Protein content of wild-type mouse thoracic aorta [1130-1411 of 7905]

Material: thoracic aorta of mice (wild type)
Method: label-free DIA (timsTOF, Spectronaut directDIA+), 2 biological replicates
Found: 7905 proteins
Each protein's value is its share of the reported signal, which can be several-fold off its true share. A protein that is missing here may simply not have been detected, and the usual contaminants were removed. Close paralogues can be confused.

gene	protein_id	protein_name	abundance (ppm)	found_in
Mical1	Q8VDP3	[F-actin]-monooxygenase MICAL1	120	2/2
Trim47	Q8C0E3	E3 ubiquitin-protein ligase TRIM47	120	2/2
Eif3c	Q8R1B4	Eukaryotic translation initiation factor 3 subunit C	110	2/2
Hdac2	P70288	Histone deacetylase 2	110	2/2
Lap3	Q9CPY7	Cytosol aminopeptidase	110	2/2
Flot2	Q60634	Flotillin-2	110	2/2
Appl1	Q8K3H0	DCC-interacting protein 13-alpha	110	2/2
Fgf2	P15655	Fibroblast growth factor 2	110	2/2
Afg2a	Q3UMC0	ATPase family gene 2 protein homolog A	110	2/2
Aimp1	P31230	Aminoacyl tRNA synthase complex-interacting multifunctional protein 1	110	2/2
Atp6v0a1	Q9Z1G4	V-type proton ATPase 116 kDa subunit a 1	110	2/2
Clybl	Q8R4N0	Citramalyl-CoA lyase, mitochondrial	110	2/2
Fkbp10	Q61576	Peptidyl-prolyl cis-trans isomerase FKBP10	110	2/2
Fkbp2	P45878	Peptidyl-prolyl cis-trans isomerase FKBP2	110	2/2
Adcy6	A0A2I3BRC5	Adenylate cyclase type 6	110	2/2
Akr1c13	Q8VC28	Aldo-keto reductase family 1 member C13	110	2/2
Sgca	P82350	Alpha-sarcoglycan	110	2/2
Rps15	P62843	Small ribosomal subunit protein uS19	110	2/2
Fundc2	Q9D6K8	FUN14 domain-containing protein 2	110	2/2
Pitpnb	Q8JZZ5	Phosphatidylinositol transfer protein beta isoform	110	2/2
Epb42	P49222	Protein 4.2	110	2/2
Cd47	Q61735	Leukocyte surface antigen CD47	110	2/2
Rbm3	O89086	RNA-binding protein 3	110	2/2
Ighv1-81	A0A075B5Y4	Immunoglobulin heavy variable 1-81	110	2/2
Gsto1	O09131	Glutathione S-transferase omega-1	110	2/2
Myl10	A0A0G2JDZ4	Myosin, light chain 10, regulatory	110	2/2
Crat	P47934	Carnitine O-acetyltransferase	110	2/2
Scaper	B2RXS3	S phase cyclin A-associated protein in the ER	110	2/2
Ptgfrn	Q9WV91	Prostaglandin F2 receptor negative regulator	110	2/2
Cbx3	Q9DCC5	Cbx3 protein	110	2/2
Gart	Q64737	Trifunctional purine biosynthetic protein adenosine-3	110	2/2
Papln	Q9EPX2	Papilin	110	2/2
Eif1ax	Q8BMJ3	Eukaryotic translation initiation factor 1A, X-chromosomal	110	2/2
Prps1	Q9D7G0	Ribose-phosphate pyrophosphokinase 1	110	2/2
Ybx1	P62960	Y-box-binding protein 1	110	2/2
Pfn2	Q9JJV2	Profilin-2	110	2/2
Tmx3	Q8BXZ1	Protein disulfide-isomerase TMX3	110	2/2
Mccc2	Q3ULD5	Methylcrotonoyl-CoA carboxylase beta chain, mitochondrial	110	2/2
Glod4	Q9CPV4	Glyoxalase domain-containing protein 4	110	2/2
Api5	O35841	Apoptosis inhibitor 5	110	2/2
Sec61b	Q9CQS8	Protein transport protein Sec61 subunit beta	110	2/2
Acot13	Q9CQR4	Acyl-coenzyme A thioesterase 13	110	2/2
Psmd6	Q99JI4	26S proteasome non-ATPase regulatory subunit 6	110	2/2
Galm	Q8K157	Galactose mutarotase	110	2/2
Prkcd	P28867	Protein kinase C delta type	110	2/2
Itih5	Q8BJD1	Inter-alpha-trypsin inhibitor heavy chain H5	110	2/2
Usp14	Q9JMA1	Ubiquitin carboxyl-terminal hydrolase 14	110	2/2
Dbnl	Q62418	Drebrin-like protein	110	2/2
Tecr	Q9CY27	Very-long-chain enoyl-CoA reductase	110	2/2
Spcs3	Q6ZWQ7	Signal peptidase complex subunit 3	110	2/2
Thbd	P15306	Thrombomodulin	110	2/2
Mat2a	Q3THS6	S-adenosylmethionine synthase isoform type-2	110	2/2
Eif3i	Q9QZD9	Eukaryotic translation initiation factor 3 subunit I	110	2/2
Psmd4	O35226	26S proteasome non-ATPase regulatory subunit 4	110	2/2
Shmt2	Q9CZN7	Serine hydroxymethyltransferase, mitochondrial	110	2/2
Tars1	Q9D0R2	Threonine--tRNA ligase 1, cytoplasmic	110	2/2
Arf5	P84084	ADP-ribosylation factor 5	110	2/2
Nfia	Q02780	Nuclear factor 1 A-type	110	2/2
Asah1	Q9WV54	Acid ceramidase	110	2/2
Cd109	Q8R422	CD109 antigen	110	2/2
Ssr4	Q62186	Translocon-associated protein subunit delta	110	2/2
Tomm70	Q9CZW5	Mitochondrial import receptor subunit TOM70	110	2/2
Acsl6	Q91WC3	Long-chain-fatty-acid--CoA ligase 6	110	1/2
Emd	O08579	Emerin	100	2/2
Cds2	Q99L43	Phosphatidate cytidylyltransferase 2	100	2/2
Mtdh	Q80WJ7	Protein LYRIC	100	2/2
Efhd2	Q8C845	EF hand domain containing 2	100	2/2
Lman2	Q9DBH5	Vesicular integral-membrane protein VIP36	100	2/2
Hars1	Q61035	Histidine--tRNA ligase, cytoplasmic	100	2/2
Atp5mk	Q78IK2	ATP synthase F(0) complex subunit k, mitochondrial	100	2/2
Rock2	F8VPK5	Rho-associated protein kinase 2	100	2/2
Stk24	Q99KH8	Serine/threonine-protein kinase 24	100	2/2
Lonp1	Q8CGK3	Lon protease homolog, mitochondrial	100	2/2
Gstt1	Q64471	Glutathione S-transferase theta-1	100	2/2
Hibch	Q8QZS1	3-hydroxyisobutyryl-CoA hydrolase, mitochondrial	100	2/2
Cryl1	Q99KP3	Lambda-crystallin homolog	100	2/2
Vwf	E9QPU1	von Willebrand factor	100	2/2
Snrpd1	P62315	Small nuclear ribonucleoprotein Sm D1	100	2/2
Snx1	Q6NZD2	Sorting nexin-1	100	2/2
C1qb	P14106	Complement C1q subcomponent subunit B	100	2/2
Acad8	Q9D7B6	Isobutyryl-CoA dehydrogenase, mitochondrial	100	2/2
Rab12	P35283	Ras-related protein Rab-12	100	2/2
Snx2	Q9CWK8	Sorting nexin-2	100	2/2
Sars1	P26638	Serine--tRNA ligase, cytoplasmic	100	2/2
Hnrnpa0	Q9CX86	Heterogeneous nuclear ribonucleoprotein A0	100	2/2
Gm20547	B8JJN0	Complement C2	100	2/2
Hsd17b4	P51660	Peroxisomal multifunctional enzyme type 2	100	2/2
Eif3l	Q8QZY1	Eukaryotic translation initiation factor 3 subunit L	100	2/2
Khsrp	Q3U0V1	Far upstream element-binding protein 2	100	2/2
Ndrg1	Q62433	Protein NDRG1	100	2/2
Farsb	Q9WUA2	Phenylalanine--tRNA ligase beta subunit	100	2/2
Tst	P52196	Thiosulfate sulfurtransferase	100	2/2
Erlin2	Q8BFZ9	Erlin-2	100	2/2
Cst3	P21460	Cystatin-C	100	2/2
Pak4	Q8BTW9	Serine/threonine-protein kinase PAK 4	100	2/2
Qars1	Q8BML9	Glutamine--tRNA ligase	100	2/2
Hm13	Q9D8V0	Signal peptide peptidase	100	2/2
Twf2	Q9Z0P5	Twinfilin-2	100	2/2
Cat	P24270	Catalase	100	2/2
Adss2	P46664	Adenylosuccinate synthetase isozyme 2	100	2/2
Tm9sf3	Q9ET30	Transmembrane 9 superfamily member 3	100	2/2
Coro1a	O89053	Coronin-1A	100	2/2
Eif4g1	E9PVC5	Eukaryotic translation initiation factor 4, gamma 1	100	2/2
Agl	F8VPN4	Glycogen debranching enzyme	99	2/2
Acad9	Q8JZN5	Complex I assembly factor ACAD9, mitochondrial	99	2/2
Serbp1	Q9CY58	SERPINE1 mRNA-binding protein 1	99	2/2
Abhd16a	Q9Z1Q2	Phosphatidylserine lipase ABHD16A	99	2/2
Crispld2	Q8BZQ2	Cysteine-rich secretory protein LCCL domain-containing 2	99	2/2
Ruvbl1	P60122	RuvB-like 1	99	2/2
Ppp2r2a	Q6P1F6	Serine/threonine-protein phosphatase 2A 55 kDa regulatory subunit B alpha isoform	99	2/2
Crk	Q64010	Adapter molecule crk	99	2/2
Col4a4	Q9QZR9	Collagen alpha-4(IV) chain	99	2/2
Dpp3	Q99KK7	Dipeptidyl peptidase 3	99	2/2
Sec13	Q9D1M0	Protein SEC13 homolog	99	2/2
Sae1	Q9R1T2	SUMO-activating enzyme subunit 1	99	2/2
Ago2	Q8CJG0	Protein argonaute-2	99	2/2
H2-D1	P01899	H-2 class I histocompatibility antigen, D-B alpha chain	98	2/2
Cops3	O88543	COP9 signalosome complex subunit 3	98	2/2
Fbl	P35550	rRNA 2'-O-methyltransferase fibrillarin	98	2/2
Akr1b10	G5E895	aldose reductase	98	2/2
Niban2	Q8R1F1	Protein Niban 2	98	2/2
Acaa1a	Q921H8	3-ketoacyl-CoA thiolase A, peroxisomal	98	2/2
Eif3e	P60229	Eukaryotic translation initiation factor 3 subunit E	98	2/2
Loxl3	Q9Z175	Lysyl oxidase homolog 3	98	2/2
Gstk1	Q9DCM2	Glutathione S-transferase kappa 1	98	2/2
Pak2	Q8CIN4	Serine/threonine-protein kinase PAK 2	98	2/2
Sec24d	Q6NXL1	SEC24 homolog D, COPII coat complex component	98	2/2
Atp5pd	Q9DCX2	ATP synthase peripheral stalk subunit d, mitochondrial	97	2/2
Sdhc	Q9CZB0	Succinate dehydrogenase cytochrome b560 subunit, mitochondrial	97	2/2
Tspo	P50637	Translocator protein	97	2/2
Gpx4	O70325	Phospholipid hydroperoxide glutathione peroxidase GPX4	97	2/2
Fgl2	P12804	Fibroleukin	96	2/2
Tuba8	Q9JJZ2	Tubulin alpha-8 chain	96	2/2
Tor1aip1	Q921T2	Torsin-1A-interacting protein 1	96	2/2
Hdgfl3	Q9JMG7	Hepatoma-derived growth factor-related protein 3	96	2/2
Rnh1	Q91VI7	Ribonuclease inhibitor	96	2/2
Glul	P15105	Glutamine synthetase	96	2/2
Psmc4	P54775	26S proteasome regulatory subunit 6B	95	2/2
Etf1	Q8BWY3	Eukaryotic peptide chain release factor subunit 1	95	2/2
Vps52	Q8C754	Vacuolar protein sorting-associated protein 52 homolog	95	2/2
Ptgr3	Q8BGC4	Prostaglandin reductase-3	95	2/2
Rhog	P84096	Rho-related GTP-binding protein RhoG	95	2/2
Hmgcs2	P54869	Hydroxymethylglutaryl-CoA synthase, mitochondrial	95	2/2
Add1	Q9QYC0	Alpha-adducin	95	2/2
Ctnnb1	Q02248	Catenin beta-1	95	2/2
Uso1	Q9Z1Z0	General vesicular transport factor p115	94	2/2
Map1a	Q9QYR6	Microtubule-associated protein 1A	94	2/2
Samhd1	Q60710	Deoxynucleoside triphosphate triphosphohydrolase SAMHD1	94	2/2
Akr1e2	Q9DCT1	1,5-anhydro-D-fructose reductase	94	2/2
Alyref	O08583	THO complex subunit 4	94	2/2
Gnai3	Q9DC51	Guanine nucleotide-binding protein G(i) subunit alpha-3	93	2/2
Ptgr1	Q91YR9	Prostaglandin reductase 1	93	2/2
Atp6v1b2	P62814	V-type proton ATPase subunit B, brain isoform	93	2/2
Ssbp1	Q8R2K3	Single-stranded DNA-binding protein	93	2/2
Ctnna1	P26231	Catenin alpha-1	93	2/2
Stt3b	Q3TDQ1	Dolichyl-diphosphooligosaccharide--protein glycosyltransferase subunit STT3B	93	2/2
Upf1	Q9EPU0	Regulator of nonsense transcripts 1	93	2/2
Sec22b	O08547	Vesicle-trafficking protein SEC22b	93	2/2
Ces2g	E9PV38	Carboxylic ester hydrolase	93	2/2
Ddx17	Q501J6	Probable ATP-dependent RNA helicase DDX17	93	2/2
Snx6	Q6P8X1	Sorting nexin-6	92	2/2
Tubb6	Q922F4	Tubulin beta-6 chain	92	2/2
Pdcd10	Q8VE70	Programmed cell death protein 10	92	2/2
Prmt1	Q9JIF0	Protein arginine N-methyltransferase 1	92	2/2
Acad12	D3Z7X0	Acyl-Coenzyme A dehydrogenase family, member 12	92	2/2
Apoo	Q9DCZ4	MICOS complex subunit Mic26	91	2/2
Pla2g4a	P47713	Cytosolic phospholipase A2	91	2/2
Xpo1	Q6P5F9	Exportin-1	91	2/2
Cd44	P15379	CD44 antigen	91	2/2
Mtnd4	P03911	NADH-ubiquinone oxidoreductase chain 4	91	2/2
Letm1	Q9Z2I0	Mitochondrial proton/calcium exchanger protein	91	2/2
Pygl	Q9ET01	Glycogen phosphorylase, liver form	91	2/2
Gls	D3Z7P3	Glutaminase kidney isoform, mitochondrial	91	2/2
Purg	Q8R4E6	Purine-rich element-binding protein gamma	90	2/2
Rbbp7	Q60973	Histone-binding protein RBBP7	90	2/2
Gnai1	B2RSH2	Guanine nucleotide-binding protein G(i) subunit alpha-1	90	2/2
Dapk3	O54784	Death-associated protein kinase 3	90	2/2
Txnl1	Q8CDN6	Thioredoxin-like protein 1	89	2/2
Comt	O88587	Catechol O-methyltransferase	89	2/2
Kdm3b	Q6ZPY7	Lysine-specific demethylase 3B	89	2/2
Psma5	Q9Z2U1	Proteasome subunit alpha type-5	89	2/2
Eif4e	P63073	Eukaryotic translation initiation factor 4E	89	2/2
Myom2	Q14BI5	Myomesin 2	89	2/2
Nit2	Q9JHW2	Omega-amidase NIT2	89	2/2
Akr7a2	Q8CG76	Aflatoxin B1 aldehyde reductase member 2	89	2/2
Acyp2	P56375	Acylphosphatase-2	88	2/2
U2af1	Q9D883	Splicing factor U2AF 35 kDa subunit	88	2/2
Map2k2	Q63932	Dual specificity mitogen-activated protein kinase kinase 2	88	2/2
Ctnnd1	P30999	Catenin delta-1	88	2/2
Ruvbl2	Q9WTM5	RuvB-like 2	88	2/2
Pcmt1	P23506	Protein-L-isoaspartate(D-aspartate) O-methyltransferase	88	2/2
Ak3	Q9WTP7	GTP:AMP phosphotransferase AK3, mitochondrial	88	2/2
Asl	Q91YI0	Argininosuccinate lyase	88	2/2
Raly	Q64012	RNA-binding protein Raly	88	2/2
Nsfl1c	Q9CZ44	NSFL1 cofactor p47	88	2/2
Pam	P97467	Peptidyl-glycine alpha-amidating monooxygenase	88	2/2
Ppa1	Q9D819	Inorganic pyrophosphatase	87	2/2
Gmppa	Q922H4	Mannose-1-phosphate guanylyltransferase regulatory subunit alpha	87	2/2
Stxbp3	Q60770	Syntaxin-binding protein 3	87	2/2
Erp29	P57759	Endoplasmic reticulum resident protein 29	87	2/2
H2bc21	Q64524	Histone H2B type 2-E	87	2/2
Myh14	Q6URW6	Myosin-14	87	2/2
Sf3b3	Q921M3	Splicing factor 3B subunit 3	87	2/2
Praf2	Q9JIG8	PRA1 family protein 2	87	2/2
Pde3a	Q9Z0X4	cGMP-inhibited 3',5'-cyclic phosphodiesterase 3A	87	2/2
Gnaq	P21279	Guanine nucleotide-binding protein G(q) subunit alpha	87	2/2
Ighv6-3	A0A075B5T2	Immunoglobulin heavy variable 6-3	87	2/2
Stat3	P42227	Signal transducer and activator of transcription 3	87	2/2
Slc29a1	Q9JIM1	Equilibrative nucleoside transporter 1	86	2/2
Trim72	Q1XH17	Tripartite motif-containing protein 72	86	2/2
Chmp1b1	Q99LU0	Charged multivesicular body protein 1B1	86	2/2
Lancl1	O89112	Glutathione S-transferase LANCL1	86	2/2
Rab13	Q9DD03	Ras-related protein Rab-13	86	2/2
Pcdh7	A0A0A6YY83	Protocadherin 7	86	2/2
Vwa1	Q8R2Z5	von Willebrand factor A domain-containing protein 1	86	2/2
Gars1	Q9CZD3	Glycine--tRNA ligase	86	2/2
Fmo1	P50285	Flavin-containing monooxygenase 1	86	2/2
Ppid	Q9CR16	Peptidyl-prolyl cis-trans isomerase D	86	2/2
Ndufa4	Q62425	Cytochrome c oxidase subunit NDUFA4	85	2/2
Serpinf1	P97298	Pigment epithelium-derived factor	85	2/2
Prep	Q9QUR6	Prolyl endopeptidase	85	2/2
Pcolce	Q61398	Procollagen C-endopeptidase enhancer 1	85	2/2
Eif3h	Q91WK2	Eukaryotic translation initiation factor 3 subunit H	85	2/2
Stxbp1	O08599	Syntaxin-binding protein 1	85	2/2
Cbr3	Q8K354	Carbonyl reductase [NADPH] 3	84	2/2
Nek7	Q9ES74	Serine/threonine-protein kinase Nek7	84	2/2
Col4a3	Q9QZS0	Collagen alpha-3(IV) chain	84	2/2
Map1lc3b	Q9CQV6	Microtubule-associated protein 1 light chain 3 beta	84	2/2
Sec61a1	P61620	Protein transport protein Sec61 subunit alpha isoform 1	84	2/2
Vapa	Q9WV55	Vesicle-associated membrane protein-associated protein A	84	2/2
Gorasp2	Q99JX3	Golgi reassembly-stacking protein 2	83	2/2
Snx9	Q91VH2	Sorting nexin-9	83	2/2
Ca1	P13634	Carbonic anhydrase 1	83	2/2
Agpat2	Q8K3K7	1-acyl-sn-glycerol-3-phosphate acyltransferase beta	83	2/2
Ahsa1	Q8BK64	Activator of 90 kDa heat shock protein ATPase homolog 1	83	2/2
Obscn	E9QQ96	non-specific serine/threonine protein kinase	83	2/2
Arl3	Q9WUL7	ADP-ribosylation factor-like protein 3	83	2/2
Sparc	P07214	SPARC	83	2/2
Dhfr	P00375	Dihydrofolate reductase	83	2/2
Plxdc2	Q9DC11	Plexin domain-containing protein 2	83	2/2
Ambp	Q07456	Protein AMBP	83	2/2
Myoz2	Q9JJW5	Myozenin-2	83	2/2
Rps10	P63325	Small ribosomal subunit protein eS10	83	2/2
Pmm2	Q9Z2M7	Phosphomannomutase 2	83	2/2
Acta1	P68134	Actin, alpha skeletal muscle	83	2/2
Opa1	P58281	Dynamin-like GTPase OPA1, mitochondrial	82	2/2
Spp2	Q8K1I3	Secreted phosphoprotein 24	82	2/2
Vcam1	P29533	Vascular cell adhesion protein 1	82	2/2
Dhx15	O35286	ATP-dependent RNA helicase DHX15	82	2/2
Lrpprc	Q6PB66	Leucine-rich PPR motif-containing protein, mitochondrial	82	2/2
Kdsr	Q6GV12	3-ketodihydrosphingosine reductase	82	2/2
Nelfb	Q8C4Y3	Negative elongation factor B	82	2/2
Ddt	O35215	D-dopachrome decarboxylase	82	2/2
Anp32e	P97822	Acidic leucine-rich nuclear phosphoprotein 32 family member E	81	2/2
Oplah	Q8K010	5-oxoprolinase	81	2/2
Enpp1	P06802	Ectonucleotide pyrophosphatase/phosphodiesterase family member 1	81	2/2
Rcn3	Q8BH97	Reticulocalbin-3	81	2/2
Btf3l4	Q9CQH7	Transcription factor BTF3 homolog 4	81	2/2
Scube3	Q66PY1	Signal peptide, CUB and EGF-like domain-containing protein 3	81	2/2
Rhob	P62746	Rho-related GTP-binding protein RhoB	81	2/2
Prkaa1	Q5EG47	5'-AMP-activated protein kinase catalytic subunit alpha-1	81	2/2
Eif4h	Q9WUK2	Eukaryotic translation initiation factor 4H	81	2/2
Ago1	Q8CJG1	Protein argonaute-1	80	2/2
Ssr3	Q9DCF9	Translocon-associated protein subunit gamma	80	2/2
Sfrp1	Q8C4U3	Secreted frizzled-related protein 1	80	2/2
Nudc	O35685	Nuclear migration protein nudC	80	2/2
Mrc2	Q64449	C-type mannose receptor 2	80	2/2
Pdgfrb	P05622	Platelet-derived growth factor receptor beta	80	2/2
Arpc3	Q9JM76	Actin-related protein 2/3 complex subunit 3	80	2/2
Plxnb2	B2RXS4	Plexin-B2	80	2/2
Rab8a	P55258	Ras-related protein Rab-8A	80	2/2
Ap1b1	O35643	AP-1 complex subunit beta-1	80	2/2
Dysf	A0A0N4SVX9	Dysferlin	80	2/2
Cd5l	Q9QWK4	CD5 antigen-like	80	2/2
Bzw1	Q9CQC6	eIF5-mimic protein 2	80	2/2
Prpsap1	Q9D0M1	Phosphoribosyl pyrophosphate synthase-associated protein 1	79	2/2
Ndufa2	Q9CQ75	NADH dehydrogenase [ubiquinone] 1 alpha subcomplex subunit 2	79	2/2
Fnbp1	Q80TY0	Formin-binding protein 1	79	2/2
Hk2	O08528	Hexokinase-2	79	2/2
Nebl	B7ZCI2	Nebulette	79	2/2
Ndufa11	G5E814	NADH dehydrogenase [ubiquinone] 1 alpha subcomplex subunit 11	79	2/2
Ufd1	P70362	Ubiquitin recognition factor in ER-associated degradation protein 1	79	2/2